Title: A0A5F4C4I9 – Uncharacterized protein in Canis lupus

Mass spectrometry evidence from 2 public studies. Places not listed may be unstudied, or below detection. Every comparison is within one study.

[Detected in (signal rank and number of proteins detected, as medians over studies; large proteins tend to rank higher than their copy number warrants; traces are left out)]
MDCK cells (Canis lupus familiaris with Influenza A virus) [rank 280 of 1300 (1 study)]
SI-6 cells (Canis lupus familiaris with Influenza A virus) [rank 350 of 1300 (1 study)]

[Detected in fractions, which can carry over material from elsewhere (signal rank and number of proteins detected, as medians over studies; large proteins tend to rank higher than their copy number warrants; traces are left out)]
jejunum, mucus [rank 300 of 3500 (1 study)]
ileum, mucus [rank 310 of 3100 (1 study)]
duodenum, mucus [rank 320 of 3300 (1 study)]
distal colon, mucus [rank 340 of 3600 (1 study)]
proximal colon, mucus [rank 360 of 3200 (1 study)]
cecum, mucus [rank 550 of 2700 (1 study)]